Title: vps35, Vacuolar protein sorting-associated protein 35, Danio rerio

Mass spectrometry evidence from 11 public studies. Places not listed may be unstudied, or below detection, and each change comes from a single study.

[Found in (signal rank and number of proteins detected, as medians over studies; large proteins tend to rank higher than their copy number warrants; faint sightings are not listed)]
• gastrointestinal tract	no. 86 of 1700 (1 study)
• atrium	no. 730 of 5300 (1 study)
• larval trunk	no. 820 of 5700 (1 study)
• sperm	no. 820 of 4700 (1 study)
• ventricle	no. 850 of 5000 (1 study)
• PAC2 cells	no. 1200 of 6400 (1 study)
• medulla oblongata	no. 410 of 580 (1 study)
• liver	no. 1500 of 5200 (1 study)
• eye	no. 1100 of 2700 (1 study)
• larva	no. 900 of 1300 (1 study)
• endothelial cells	no. 1200 of 2000 (1 study)
• embryo	no. 1800 of 3800 (1 study)